**Pseudomonas putida Small ribosomal subunit protein uS12 (rpsL)**

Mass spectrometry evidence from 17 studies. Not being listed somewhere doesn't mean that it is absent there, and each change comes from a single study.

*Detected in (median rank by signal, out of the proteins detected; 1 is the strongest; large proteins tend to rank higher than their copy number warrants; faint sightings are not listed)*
* cultured cells  rank 140 of 2000 (16 studies, middle half 92 to 200)

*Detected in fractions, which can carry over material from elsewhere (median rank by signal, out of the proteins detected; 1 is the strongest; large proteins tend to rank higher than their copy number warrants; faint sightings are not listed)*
* cultured cells, membranes  rank 460 of 2400 (1 study)

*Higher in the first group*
* engineered Pseudomonas putida KT2440 strain grown in M9 minimal medium | p-coumarate added to D-alanine and L-malate vs D-alanine and L-malate alone | 1.7× (n=3)

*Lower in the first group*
* Pseudomonas putida KT2440 wild-type strain cultures | acetate vs glucose as carbon source | 3.2× (n=3)
* Pseudomonas putida KT2440 isoprenol-producing CRISPRi strains | CRISPRi of PP_0813, PP_0815, PP_1317 vs control strain | 1.6× (n=3)
* Pseudomonas putida KT2440 CRISPRi strains engineered for isoprenol production | CRISPRi PP_0368+PP_0751+PP_0812 vs control strain | 1.5× (n=3)
* Pseudomonas putida KT2440 CRISPRi strains engineered for isoprenol production | CRISPRi PP_0368+PP_0812+PP_0813+PP_0815 vs control strain | 1.6× (n=3)
* Pseudomonas putida KT2440 CRISPRi strains engineered for isoprenol production | CRISPRi PP_0368+PP_0812+PP_0815+PP_2136 vs control strain | 1.6× (n=3)
* Pseudomonas putida KT2440 CRISPRi strains engineered for isoprenol production | CRISPRi PP_0812+PP_0813+PP_4189 vs control strain | 1.6× (n=3); this study has 2 more such comparisons